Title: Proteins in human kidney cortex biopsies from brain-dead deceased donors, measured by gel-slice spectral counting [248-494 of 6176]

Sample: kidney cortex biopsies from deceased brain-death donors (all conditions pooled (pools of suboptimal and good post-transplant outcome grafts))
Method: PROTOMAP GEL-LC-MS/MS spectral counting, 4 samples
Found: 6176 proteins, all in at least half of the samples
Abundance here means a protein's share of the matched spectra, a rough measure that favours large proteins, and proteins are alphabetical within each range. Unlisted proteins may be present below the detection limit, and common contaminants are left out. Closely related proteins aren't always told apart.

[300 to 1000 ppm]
Alpha-aminoadipic semialdehyde synthase, mitochondrial (AASS)
ATP-binding cassette sub-family D member 3 (ABCD3)
Short/branched chain specific acyl-CoA dehydrogenase, mitochondrial (ACADSB)
ATP-citrate synthase (ACLY)
Acyl-coenzyme A thioesterase 2, mitochondrial (ACOT2)
Acyl-coenzyme A synthetase ACSM2B, mitochondrial (ACSM2B)
Acyl-CoA synthetase short-chain family member 3, mitochondrial (ACSS3)
Actin, aortic smooth muscle (ACTA2)
Alpha-actinin-1 (ACTN1)
Alcohol dehydrogenase class-3 (ADH5)
Mitochondrial inner membrane m-AAA protease component AFG3L2 (AFG3L2)
S-adenosylhomocysteine hydrolase-like protein 1 (AHCYL1)
A-kinase anchor protein 12 (AKAP12)
Aldo-keto reductase family 1 member C3 (AKR1C3)
Aldo-keto reductase family 7 member A3 (AKR7A3)
Aldehyde dehydrogenase X, mitochondrial (ALDH1B1)
4-trimethylaminobutyraldehyde dehydrogenase (ALDH9A1)
Protein AMBP (AMBP)
Annexin A4 (ANXA4)
Annexin A5 (ANXA5)
Diamine oxidase [copper-containing] (AOC1)
Amine oxidase [copper-containing] 3 (AOC3)
Aldehyde oxidase (AOX1)
AP-2 complex subunit alpha-2 (AP2A2)
AP-2 complex subunit beta (AP2B1)
Apolipoprotein A-I (APOA1)
Apolipoprotein B-100 (APOB)
Apolipoprotein E (APOE)
Aquaporin-1 (AQP1)
ADP-ribosylation factor 1 (ARF1)
Sarcoplasmic/endoplasmic reticulum calcium ATPase 2 (ATP2A2)
ATP synthase F(1) complex subunit gamma, mitochondrial (ATP5F1C)
ATP synthase F(1) complex subunit delta, mitochondrial (ATP5F1D)
ATP synthase F(0) complex subunit g, mitochondrial (ATP5MG)
ATP synthase peripheral stalk subunit b, mitochondrial (ATP5PB)
ATP synthase peripheral stalk subunit d, mitochondrial (ATP5PD)
V-type proton ATPase 116 kDa subunit a 1 (ATP6V0A1)
Gamma-butyrobetaine dioxygenase (BBOX1)
Basal cell adhesion molecule (BCAM)
Dehydrogenase/reductase SDR family member 6 (BDH2)
Serine hydrolase BPHL (BPHL)
Calbindin (CALB1)
Calreticulin (CALR)
Cullin-associated NEDD8-dissociated protein 1 (CAND1)
Calnexin (CANX)
Adenylyl cyclase-associated protein 1 (CAP1)
Calpain-1 catalytic subunit (CAPN1)
Calpain-2 catalytic subunit (CAPN2)
Catalase (CAT)
T-complex protein 1 subunit beta (CCT2)
T-complex protein 1 subunit gamma (CCT3)
T-complex protein 1 subunit delta (CCT4)
T-complex protein 1 subunit epsilon (CCT5)
T-complex protein 1 subunit theta (CCT8)
Cadherin-16 (CDH16)
Creatine kinase B-type (CKB)
Collagen alpha-1(IV) chain (COL4A1)
Collagen alpha-2(IV) chain (COL4A2)
Collagen alpha-2(VI) chain (COL6A2)
Coatomer subunit beta (COPB1)
Coatomer subunit beta' (COPB2)
Coatomer subunit gamma-1 (COPG1)
Coactosin-like protein (COTL1)
Carnitine O-palmitoyltransferase 2, mitochondrial (CPT2)
Citrate synthase, mitochondrial (CS)
Catenin beta-1 (CTNNB1)
Cathepsin B (CTSB)
Src substrate cortactin (CTTN)
Cytochrome b5 (CYB5A)
Cytochrome c1, heme protein, mitochondrial (CYC1)
Disabled homolog 2 (DAB2)
Acyl-CoA-binding protein (DBI)
Lipoamide acyltransferase component of branched-chain alpha-keto acid dehydrogenase complex, mitochondrial (DBT)
Decorin (DCN)
DNA damage-binding protein 1 (DDB1)
Probable ATP-dependent RNA helicase DDX17 (DDX17)
2,4-dienoyl-CoA reductase [(3E)-enoyl-CoA-producing], mitochondrial (DECR1)
Dehydrogenase/reductase SDR family member 4 (DHRS4)
Dihydrolipoyllysine-residue succinyltransferase component of 2-oxoglutarate dehydrogenase complex, mitochondrial (DLST)
Dynamin-2 (DNM2)
Dipeptidase 1 (DPEP1)
Dihydropyrimidinase (DPYS)
Dihydropyrimidinase-related protein 2 (DPYSL2)
Desmoplakin (DSP)
Enoyl-CoA delta isomerase 2 (ECI2)
Elongation factor 1-gamma (EEF1G)
Eukaryotic initiation factor 4A-I (EIF4A1)
Eukaryotic translation initiation factor 4 gamma 1 (EIF4G1)
Band 4.1-like protein 1 (EPB41L1)
Band 4.1-like protein 3 (EPB41L3)
Bifunctional epoxide hydrolase 2 (EPHX2)
Electron transfer flavoprotein-ubiquinone oxidoreductase, mitochondrial (ETFDH)
Coagulation factor XIII A chain (F13A1)
Fatty acid-binding protein, liver (FABP1)
Fatty acid-binding protein, heart (FABP3)
FERM, ARHGEF and pleckstrin domain-containing protein 1 (FARP1)
Fatty acid synthase (FASN)
Fibrinogen beta chain (FGB)
Fibrinogen gamma chain (FGG)
Fumarate hydratase, mitochondrial (FH)
Fibronectin (FN1)
Formimidoyltransferase-cyclodeaminase (FTCD)
Ferritin heavy chain (FTH1)
Ferritin light chain (FTL)
Glutamine amidotransferase-like class 1 domain-containing protein 3, mitochondrial (GATD3)
Stalled ribosome sensor GCN1 (GCN1)
Rab GDP dissociation inhibitor beta (GDI2)
Gamma-glutamyl hydrolase (GGH)
Glutathione hydrolase 1 proenzyme (GGT1)
Glutathione peroxidase 3 (GPX3)
Glyoxylate reductase/hydroxypyruvate reductase (GRHPR)
Glutathione S-transferase Mu 3 (GSTM3)
Glutathione S-transferase omega-1 (GSTO1)
Glutathione S-transferase P (GSTP1)
Histone H2A type 1-B/E (H2AC4)
Homogentisate 1,2-dioxygenase (HGD)
Hexokinase-1 (HK1)
High mobility group protein B1 (HMGB1)
Hydroxymethylglutaryl-CoA lyase, mitochondrial (HMGCL)
Heterogeneous nuclear ribonucleoprotein A1 (HNRNPA1)
Heterogeneous nuclear ribonucleoprotein A3 (HNRNPA3)
Heterogeneous nuclear ribonucleoproteins C1/C2 (HNRNPC)
Heterogeneous nuclear ribonucleoprotein R (HNRNPR)
Heterogeneous nuclear ribonucleoprotein U-like protein 2 (HNRNPUL2)
4-hydroxy-2-oxoglutarate aldolase, mitochondrial (HOGA1)
Haptoglobin (HP)
Heterochromatin protein 1-binding protein 3 (HP1BP3)
Hemopexin (HPX)
3-hydroxyacyl-CoA dehydrogenase type-2 (HSD17B10)
Hydroxysteroid dehydrogenase-like protein 2 (HSDL2)
Heat shock 70 kDa protein 4 (HSPA4)
Isoleucine--tRNA ligase, mitochondrial (IARS2)
Isocitrate dehydrogenase [NADP] cytoplasmic (IDH1)
Immunoglobulin heavy constant alpha 1 (IGHA1)
Immunoglobulin heavy constant gamma 2 (IGHG2)
Interleukin enhancer-binding factor 3 (ILF3)
Integrin alpha-1 (ITGA1)
Integrin beta-1 (ITGB1)
Junction plakoglobin (JUP)
Ketohexokinase (KHK)
Kinesin-1 heavy chain (KIF5B)
Kynurenine 3-monooxygenase (KMO)
Kinectin (KTN1)
Laminin subunit beta-1 (LAMB1)
Laminin subunit gamma-1 (LAMC1)
Cytosol aminopeptidase (LAP3)
Prolow-density lipoprotein receptor-related protein 1 (LRP1)
Amine oxidase [flavin-containing] A (MAOA)
Matrin-3 (MATR3)
Methylcrotonoyl-CoA carboxylase subunit alpha, mitochondrial (MCCC1)
Methylcrotonoyl-CoA carboxylase beta chain, mitochondrial (MCCC2)
Malate dehydrogenase, cytoplasmic (MDH1)
Glutathione S-transferase 3, mitochondrial (MGST3)
Macrophage migration inhibitory factor (MIF)
Methylmalonyl-CoA mutase, mitochondrial (MMUT)
Cytochrome c oxidase subunit 2 (MT-CO2)
Mitochondrial carrier homolog 2 (MTCH2)
Myosin light polypeptide 6 (MYL6)
Myosin light chain kinase, smooth muscle (MYLK)
Unconventional myosin-VIIb (MYO7B)
Myoferlin (MYOF)
NADH dehydrogenase [ubiquinone] 1 alpha subcomplex subunit 9, mitochondrial (NDUFA9)
NADH dehydrogenase [ubiquinone] iron-sulfur protein 2, mitochondrial (NDUFS2)
NADH dehydrogenase [ubiquinone] iron-sulfur protein 3, mitochondrial (NDUFS3)
NADH dehydrogenase [ubiquinone] flavoprotein 1, mitochondrial (NDUFV1)
Nestin (NES)
Nidogen-1 (NID1)
Protein NipSnap homolog 1 (NIPSNAP1)
Nucleoside diphosphate kinase B (NME2)
Non-POU domain-containing octamer-binding protein (NONO)
Puromycin-sensitive aminopeptidase (NPEPPS)
Dynamin-like GTPase OPA1, mitochondrial (OPA1)
Immunoglobulin kappa light chain (P0DOX7)
Protein disulfide-isomerase (P4HB)
Parkinson disease protein 7 (PARK7)
Phenazine biosynthesis-like domain-containing protein (PBLD)
Poly(rC)-binding protein 1 (PCBP1)
Propionyl-CoA carboxylase beta chain, mitochondrial (PCCB)
Programmed cell death 6-interacting protein (PDCD6IP)
Pyruvate dehydrogenase E1 component subunit alpha, somatic form, mitochondrial (PDHA1)
Protein disulfide-isomerase A4 (PDIA4)
ATP-dependent 6-phosphofructokinase, muscle type (PFKM)
Phosphoglucomutase-1 (PGM1)
Prohibitin 1 (PHB1)
Prohibitin-2 (PHB2)
Polymeric immunoglobulin receptor (PIGR)
Pyruvate kinase PKLR (PKLR)
Plastin-3 (PLS3)
Purine nucleoside phosphorylase (PNP)
NADPH--cytochrome P450 reductase (POR)
Peptidyl-prolyl cis-trans isomerase B (PPIB)
Periplakin (PPL)
Peroxiredoxin-2 (PRDX2)
Prolargin (PRELP)
Pre-mRNA-processing-splicing factor 8 (PRPF8)
Polypyrimidine tract-binding protein 1 (PTBP1)
Prostaglandin reductase 1 (PTGR1)
Glycogen phosphorylase, brain form (PYGB)
Ras-related protein Rab-5C (RAB5C)
GTP-binding nuclear protein Ran (RAN)
RNA-binding motif protein, X chromosome (RBMX)
Radixin (RDX)
Large ribosomal subunit protein uL3 (RPL3)
Large ribosomal subunit protein uL4 (RPL4)
Large ribosomal subunit protein uL18 (RPL5)
Large ribosomal subunit protein eL6 (RPL6)
Dolichyl-diphosphooligosaccharide--protein glycosyltransferase subunit 1 (RPN1)
Reticulon-4 (RTN4)
Protein S100-A6 (S100A6)
Sarcosine dehydrogenase, mitochondrial (SARDH)
Succinate dehydrogenase [ubiquinone] iron-sulfur subunit, mitochondrial (SDHB)
Alpha-1-antichymotrypsin (SERPINA3)
Antithrombin-III (SERPINC1)
Splicing factor, proline- and glutamine-rich (SFPQ)
Solute carrier family 23 member 1 (SLC23A1)
Tricarboxylate transport protein, mitochondrial (SLC25A1)
Mitochondrial dicarboxylate carrier (SLC25A10)
ADP/ATP translocase 1 (SLC25A4)
Amino acid transporter heavy chain SLC3A2 (SLC3A2)
Staphylococcal nuclease domain-containing protein 1 (SND1)
U5 small nuclear ribonucleoprotein 200 kDa helicase (SNRNP200)
Spectrin beta chain, non-erythrocytic 2 (SPTBN2)
Transgelin (TAGLN)
Transgelin-2 (TAGLN2)
T-complex protein 1 subunit alpha (TCP1)
Protein-glutamine gamma-glutamyltransferase 2 (TGM2)
Thrombospondin-1 (THBS1)
Tubulointerstitial nephritis antigen-like (TINAGL1)
Tight junction protein 1 (TJP1)
Thiol S-methyltransferase TMT1A (TMT1A)
Tenascin (TNC)
Nucleoprotein TPR (TPR)
Heat shock protein 75 kDa, mitochondrial (TRAP1)
Thiosulfate sulfurtransferase (TST)
Transthyretin (TTR)
Tubulin beta-4B chain (TUBB4B)
Thioredoxin (TXN)
E3 ubiquitin-protein ligase UBR4 (UBR4)
UDP-glucose:glycoprotein glucosyltransferase 1 (UGGT1)
UDP-glucuronosyltransferase 1A9 (UGT1A9)
UDP-glucuronosyltransferase 2B7 (UGT2B7)
Valine--tRNA ligase (VARS1)
Intermembrane lipid transfer protein VPS13C (VPS13C)
Vacuolar protein sorting-associated protein 35 (VPS35)
Vitronectin (VTN)
von Willebrand factor A domain-containing protein 8 (VWA8)
X-ray repair cross-complementing protein 6 (XRCC6)